Title: Helicobacter pylori hemE, Uroporphyrinogen decarboxylase

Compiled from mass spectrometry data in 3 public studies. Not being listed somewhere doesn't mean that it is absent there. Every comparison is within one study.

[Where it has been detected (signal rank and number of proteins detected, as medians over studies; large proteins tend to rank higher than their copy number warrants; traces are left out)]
- cultured cells | no. 230 of 1100 (3 studies, 140 to 230)

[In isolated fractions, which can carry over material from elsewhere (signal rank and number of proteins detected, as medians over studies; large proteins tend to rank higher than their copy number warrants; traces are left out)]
- cultured cells, shaving supernatant | no. 180 of 800 (1 study)

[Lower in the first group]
- shaving supernatant of live Helicobacter pylori strain J99 cells; trypsin shaving vs no trypsin, 20 min, unfixed cells: 1.5x (n=4)
- shaving supernatant of live Helicobacter pylori strain J99 cells; trypsin shaving vs no trypsin, 30 min, unfixed cells: 1.5x (n=4)